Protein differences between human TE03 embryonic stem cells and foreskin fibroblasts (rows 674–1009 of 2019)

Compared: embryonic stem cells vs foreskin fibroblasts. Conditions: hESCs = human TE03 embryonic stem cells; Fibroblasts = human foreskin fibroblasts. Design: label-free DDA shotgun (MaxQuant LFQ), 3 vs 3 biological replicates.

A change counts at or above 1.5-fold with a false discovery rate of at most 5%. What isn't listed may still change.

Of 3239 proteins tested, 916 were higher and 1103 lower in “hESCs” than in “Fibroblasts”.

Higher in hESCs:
- MPST: 3.3×, 3/3 agree, q=0.01
- NCL: 3.3×, 3/3 agree, q=5e-06
- IGF2BP3: 3.3×, 3/3 agree, q=7e-05
- SMU1: 3.3×, 3/3 agree, q=0.0005
- HMGB2: 3.3×, 3/3 agree, q=2e-05
- RBMX: 3.3×, 3/3 agree, q=2e-05
- NOL6: 3.2×, 3/3 agree, q=0.005
- SMC1A: 3.2×, 3/3 agree, q=0.008
- PRPF40A: 3.2×, 3/3 agree, q=0.02
- CUL1: 3.2×, 3/3 agree, q=0.004
- GTPBP4: 3.2×, 3/3 agree, q=0.002
- SNRPB2: 3.2×, 3/3 agree, q=0.0008
- ECPAS: 3.1×, 3/3 agree, q=0.0002
- THUMPD1: 3.1×, 3/3 agree, q=0.003
- BOP1: 3.1×, 3/3 agree, q=0.01
- FABP5: 3.1×, 3/3 agree, q=0.0003
- SPART: 3.1×, 3/3 agree, q=0.02
- HNRNPLL: 3.1×, 3/3 agree, q=0.001
- PPWD1: 3.1×, 3/3 agree, q=0.005
- ACP1: 3.1×, 3/3 agree, q=0.0009
- THYN1: 3×, 3/3 agree, q=0.0008
- PGM1: 3×, 3/3 agree, q=7e-05
- DDX50: 3×, 3/3 agree, q=0.004
- HDHD5: 3×, 3/3 agree, q=0.007
- NCBP1: 3×, 3/3 agree, q=0.01
- FUBP3: 3×, 3/3 agree, q=0.0009
- CCAR2: 3×, 3/3 agree, q=0.0002
- PHGDH: 2.9×, 3/3 agree, q=2e-05
- DDX27: 2.9×, 3/3 agree, q=0.002
- ZNF207: 2.9×, 3/3 agree, q=0.01
- SERBP1: 2.9×, 3/3 agree, q=0.01
- IST1: 2.9×, 3/3 agree, q=0.01
- HNRNPA0: 2.9×, 3/3 agree, q=0.0005
- DUT: 2.9×, 3/3 agree, q=0.0001
- PABPN1: 2.9×, 3/3 agree, q=0.001
- ARMT1: 2.9×, 3/3 agree, q=0.0004
- PCNA: 2.9×, 3/3 agree, q=0.0004
- MTHFD1: 2.9×, 3/3 agree, q=0.0003
- RAD21: 2.9×, 3/3 agree, q=0.004
- ADSS2: 2.9×, 3/3 agree, q=0.0002
- PFDN1: 2.9×, 3/3 agree, q=0.002
- CBX3: 2.8×, 3/3 agree, q=0.001
- XRN2: 2.8×, 3/3 agree, q=0.0003
- SF3B6: 2.8×, 3/3 agree, q=0.005
- CSTF3: 2.8×, 3/3 agree, q=0.004
- RBBP4: 2.8×, 3/3 agree, q=9e-05
- FIP1L1: 2.8×, 3/3 agree, q=0.05
- SNRPA1: 2.8×, 3/3 agree, q=0.0003
- DDX19A/DDX19B: 2.8×, 3/3 agree, q=0.008
- PNO1: 2.8×, 3/3 agree, q=0.007
- MRE11: 2.8×, 3/3 agree, q=0.002
- ZNF326: 2.8×, 3/3 agree, q=0.01
- DPY30: 2.8×, 3/3 agree, q=0.0002
- STRBP: 2.8×, 3/3 agree, q=0.01
- NAA25: 2.7×, 3/3 agree, q=0.006
- HNRNPU: 2.7×, 3/3 agree, q=9e-05
- CTNNB1: 2.7×, 3/3 agree, q=9e-05
- AGO2: 2.7×, 3/3 agree, q=0.004
- NUP133: 2.7×, 3/3 agree, q=0.002
- MAPRE1: 2.7×, 3/3 agree, q=0.005
- UGP2: 2.7×, 3/3 agree, q=8e-05
- CISD2: 2.7×, 3/3 agree, q=0.008
- FUBP1: 2.7×, 3/3 agree, q=0.001
- QKI: 2.7×, 3/3 agree, q=0.007
- GCSH: 2.7×, 3/3 agree, q=0.04
- AHCY: 2.7×, 3/3 agree, q=9e-05
- NAT10: 2.7×, 3/3 agree, q=0.0003
- ELAVL1: 2.7×, 3/3 agree, q=0.0002
- SARNP: 2.7×, 3/3 agree, q=0.004
- DDX46: 2.6×, 3/3 agree, q=0.004
- PRPF6: 2.6×, 3/3 agree, q=0.01
- POLR2B: 2.6×, 3/3 agree, q=0.007
- ALYREF: 2.6×, 3/3 agree, q=8e-05
- SRRM1: 2.6×, 3/3 agree, q=0.0003
- SRRM2: 2.6×, 3/3 agree, q=0.01
- SSRP1: 2.6×, 3/3 agree, q=0.0002
- ENOPH1: 2.6×, 3/3 agree, q=0.01
- HDAC1: 2.6×, 3/3 agree, q=0.0003
- GTF2E2: 2.6×, 3/3 agree, q=0.01
- PSPC1: 2.6×, 3/3 agree, q=0.0005
- CHORDC1: 2.6×, 3/3 agree, q=0.0004
- NIPSNAP1: 2.6×, 3/3 agree, q=0.002
- ITM2C: 2.6×, 2/2 agree, q=0.03
- HSP90AB1: 2.6×, 3/3 agree, q=8e-05

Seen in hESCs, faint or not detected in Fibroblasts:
- SON: 3/3 replicates
- MACROH2A2: 3/3 replicates
- GAPVD1: 3/3 replicates
- PLEKHA5: 3/3 replicates
- KIF1A: 3/3 replicates
- SULT1A4/SULT1A3: 3/3 replicates
- HCCS: 3/3 replicates
- CCNB1: 3/3 replicates
- FKBP5: 3/3 replicates
- CTCF: 3/3 replicates
- SEPTIN6: 3/3 replicates
- LIG1: 3/3 replicates
- ELP1: 3/3 replicates
- NT5DC1: 3/3 replicates
- MAK16: 3/3 replicates
- SARDH: 3/3 replicates
- MYH14: 3/3 replicates
- MGME1: 3/3 replicates
- EXOSC5: 3/3 replicates
- NT5C: 3/3 replicates
- MAP2K6: 3/3 replicates
- GLA: 3/3 replicates
- EXOSC4: 3/3 replicates
- KIF11: 3/3 replicates
- GTF3C4: 3/3 replicates
- CXADR: 3/3 replicates
- KATNA1: 3/3 replicates
- OGT: 3/3 replicates
- PRPSAP1: 3/3 replicates
- DSC2: 3/3 replicates
- ACSS3: 3/3 replicates
- NUP153: 3/3 replicates
- GOLM1: 3/3 replicates
- ZNF532: 3/3 replicates
- CA2: 3/3 replicates
- PLS1: 3/3 replicates
- ITSN1: 3/3 replicates
- ZNF638: 3/3 replicates
- SMARCD1: 3/3 replicates
- PRPF3: 3/3 replicates
- LSM14A: 3/3 replicates
- RBPJ: 3/3 replicates
- SDAD1: 3/3 replicates
- EMC7: 3/3 replicates
- POLR1C: 3/3 replicates
- AGFG1: 3/3 replicates
- PPP1R8: 3/3 replicates
- CDKN2AIPNL: 3/3 replicates
- GRSF1: 3/3 replicates
- PCNP: 3/3 replicates
- UBR5: 3/3 replicates
- BCKDHA: 3/3 replicates
- FNBP1L: 3/3 replicates
- CDK2: 3/3 replicates
- MAL2: 3/3 replicates
- SOX2: 3/3 replicates
- RBPMS2: 3/3 replicates
- SLC25A20: 3/3 replicates
- GCLC: 3/3 replicates
- PSMG3: 3/3 replicates
- ENSA: 3/3 replicates
- PARN: 3/3 replicates
- EXOSC3: 3/3 replicates
- SPIN1: 3/3 replicates
- EXOSC6: 3/3 replicates
- FAM50A: 3/3 replicates
- SIRT1: 3/3 replicates
- NCAPG: 3/3 replicates
- GATAD2A: 3/3 replicates
- LRWD1: 3/3 replicates
- RBM15: 3/3 replicates
- EXOSC9: 3/3 replicates
- ATL2: 3/3 replicates
- PRIM2: 3/3 replicates
- GATM: 3/3 replicates
- SCRN2: 3/3 replicates
- DDI2: 3/3 replicates
- PLOD2: 3/3 replicates
- GLMN: 3/3 replicates
- DDX52: 3/3 replicates
- BST2: 3/3 replicates
- PPM1H: 3/3 replicates
- WDR75: 3/3 replicates
- ZNF687: 3/3 replicates
- HIKESHI: 3/3 replicates

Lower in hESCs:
- ARF6: 4.5×, 3/3 agree, q=0.0001
- TUBB4A: 4.5×, 3/3 agree, q=0.0005
- HEXA: 4.4×, 3/3 agree, q=0.009
- POGLUT3: 4.4×, 3/3 agree, q=0.0004
- PI4K2A: 4.4×, 2/2 agree, q=0.003
- SORBS3: 4.4×, 2/2 agree, q=0.002
- GSTO1: 4.4×, 3/3 agree, q=1e-05
- ATP6V0D1: 4.3×, 3/3 agree, q=0.0003
- VKORC1: 4.3×, 3/3 agree, q=0.001
- WASHC5: 4.3×, 3/3 agree, q=0.0008
- DCTD: 4.2×, 2/2 agree, q=0.007
- PXN: 4.2×, 2/2 agree, q=0.004
- SELENBP1: 4.2×, 3/3 agree, q=0.0008
- TXNDC5: 4.2×, 3/3 agree, q=1e-05
- SCD: 4.2×, 3/3 agree, q=0.001
- ARHGAP1: 4.2×, 3/3 agree, q=2e-05
- LIPA: 4.1×, 3/3 agree, q=0.0008
- RCN1: 4.1×, 3/3 agree, q=2e-05
- HADHB: 4.1×, 3/3 agree, q=4e-05
- TPM4: 4.1×, 3/3 agree, q=2e-05
- SEPTIN11: 4×, 3/3 agree, q=1e-05
- ARPC1B: 4×, 3/3 agree, q=9e-06
- GALNT2: 4×, 3/3 agree, q=0.004
- MSN: 4×, 3/3 agree, q=9e-06
- UGDH: 4×, 3/3 agree, q=2e-05
- MYADM: 4×, 3/3 agree, q=0.0005
- HLA-A: 4×, 3/3 agree, q=0.0009
- MAP1B: 3.9×, 3/3 agree, q=4e-05
- DECR1: 3.9×, 3/3 agree, q=0.0004
- FHL1: 3.9×, 3/3 agree, q=0.0001
- ZYX: 3.8×, 3/3 agree, q=3e-05
- PPM1F: 3.8×, 2/2 agree, q=0.002
- ARMC9: 3.8×, 2/2 agree, q=0.002
- RRAGC/RRAGD: 3.8×, 3/3 agree, q=0.0003
- GLUD1/GLUD2: 3.7×, 3/3 agree, q=7e-05
- ITPR3: 3.7×, 2/2 agree, q=0.004
- MFGE8: 3.7×, 3/3 agree, q=0.004
- ELMO2: 3.7×, 3/3 agree, q=0.005
- GMPPA: 3.7×, 3/3 agree, q=0.01
- CARS2: 3.7×, 3/3 agree, q=0.0006
- ERGIC1: 3.7×, 3/3 agree, q=9e-05
- PPIB: 3.6×, 3/3 agree, q=6e-06
- CMPK1: 3.6×, 3/3 agree, q=0.0003
- RER1: 3.6×, 3/3 agree, q=0.005
- LAMTOR2: 3.6×, 3/3 agree, q=0.0008
- ACTC1: 3.5×, 3/3 agree, q=5e-05
- TOM1: 3.5×, 2/2 agree, q=0.001
- SNX3: 3.5×, 3/3 agree, q=7e-05
- APLP2: 3.5×, 2/2 agree, q=0.02
- VAT1: 3.5×, 3/3 agree, q=0.0002
- TAX1BP3: 3.4×, 2/2 agree, q=0.01
- EXOC3: 3.4×, 3/3 agree, q=0.007
- RAP1B/RAP1BL: 3.4×, 3/3 agree, q=7e-05
- COPG1: 3.4×, 3/3 agree, q=2e-05
- NCEH1: 3.4×, 3/3 agree, q=0.002
- SEC62: 3.4×, 3/3 agree, q=0.003
- UBXN6: 3.4×, 3/3 agree, q=0.001
- CALU: 3.4×, 3/3 agree, q=3e-05
- TFRC: 3.3×, 3/3 agree, q=0.0002
- HADHA: 3.3×, 3/3 agree, q=7e-05
- POFUT2: 3.3×, 3/3 agree, q=0.0008
- CSTB: 3.3×, 3/3 agree, q=1e-05
- CDK5RAP3: 3.3×, 3/3 agree, q=0.007
- TRAM1: 3.3×, 3/3 agree, q=0.001
- CALD1: 3.3×, 3/3 agree, q=2e-05
- RHOG: 3.3×, 3/3 agree, q=0.0005
- SLC25A1: 3.2×, 3/3 agree, q=0.0004
- MYH9: 3.2×, 3/3 agree, q=8e-06
- OSBPL8: 3.2×, 3/3 agree, q=0.006
- GATD1: 3.2×, 3/3 agree, q=0.002
- RAB5B: 3.2×, 3/3 agree, q=0.0008
- HEBP1: 3.2×, 3/3 agree, q=0.001
- PRKAA1: 3.2×, 3/3 agree, q=0.01
- REXO2: 3.2×, 3/3 agree, q=0.0004
- CRK: 3.2×, 3/3 agree, q=0.0005
- P4HB: 3.2×, 3/3 agree, q=2e-05
- SLK: 3.2×, 2/2 agree, q=0.003
- GNB4: 3.2×, 2/2 agree, q=0.03
- TRIOBP: 3.2×, 2/2 agree, q=0.002
- GIPC1: 3.1×, 2/2 agree, q=0.01
- ERO1A: 3.1×, 3/3 agree, q=0.0002
- RAP1GDS1: 3.1×, 3/3 agree, q=0.0004
- REEP5: 3.1×, 3/3 agree, q=0.01
- VAMP7: 3.1×, 3/3 agree, q=0.002

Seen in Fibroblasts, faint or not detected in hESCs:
- OSBPL3: 3/3 replicates
- CD99: 3/3 replicates
- TIMP2: 3/3 replicates
- DNM1: 3/3 replicates
- RAB23: 3/3 replicates
- SYNE3: 3/3 replicates
- LRRFIP2: 3/3 replicates
- PEX19/DCAF8: 3/3 replicates
- TSPAN6: 3/3 replicates
- SOAT1: 3/3 replicates
- ACAD11: 3/3 replicates
- GOLGA3: 3/3 replicates
- AMPD2: 3/3 replicates
- ANO10: 3/3 replicates
- CTHRC1: 3/3 replicates
- DPP7: 3/3 replicates
- ACSL1: 3/3 replicates
- AIDA: 3/3 replicates
- ATP2B1: 3/3 replicates
- NT5C2: 3/3 replicates
- LOX: 3/3 replicates
- SNX18: 3/3 replicates
- LPIN1: 3/3 replicates
- PEX11B: 3/3 replicates
- LUM: 3/3 replicates
- ABI1: 3/3 replicates
- EXOC4: 3/3 replicates
- AAK1: 3/3 replicates
- ANKFY1: 3/3 replicates
- LDLR: 3/3 replicates
- SUMF1: 3/3 replicates
- MYO9B: 3/3 replicates
- TRADD: 3/3 replicates
- RPL22L1: 3/3 replicates
- CORO2B: 3/3 replicates
- TRIO: 3/3 replicates
- SEC16A: 3/3 replicates
- DUSP3: 3/3 replicates
- ACSS2: 3/3 replicates
- TAPBP: 3/3 replicates
- TOR1AIP2: 3/3 replicates
- CLIP2: 3/3 replicates
- LAMTOR5: 3/3 replicates
- PDSS2: 3/3 replicates
- MOXD1: 3/3 replicates
- COX7C: 3/3 replicates
- MT-CO1: 3/3 replicates
- RASA1: 3/3 replicates
- PRKCA/PRKCB: 3/3 replicates
- CD248: 3/3 replicates
- RALB: 3/3 replicates
- NEK7: 3/3 replicates
- APOOL: 3/3 replicates
- FKBP14: 3/3 replicates
- FCGRT: 3/3 replicates
- PNPO: 3/3 replicates
- PPFIBP1: 3/3 replicates
- SH3KBP1: 3/3 replicates
- FNDC3B: 3/3 replicates
- NFKB1: 3/3 replicates
- SLC38A2: 3/3 replicates
- TTYH3: 3/3 replicates
- MMAB: 3/3 replicates
- VPS13C: 3/3 replicates
- GMPPB: 3/3 replicates
- CCDC22: 3/3 replicates
- IGFBP5: 3/3 replicates
- SCAMP4: 3/3 replicates
- NDUFS7: 3/3 replicates
- ARAP1: 3/3 replicates
- VPS39: 3/3 replicates
- COL5A1: 3/3 replicates
- RND3: 3/3 replicates
- FABP4: 3/3 replicates
- LPAR1: 3/3 replicates
- MPRIP: 3/3 replicates
- WFS1: 3/3 replicates
- WASHC3: 3/3 replicates
- DPM3: 3/3 replicates
- SVIL: 3/3 replicates
- C8orf82: 3/3 replicates
- MSRA: 3/3 replicates
- STIM1: 3/3 replicates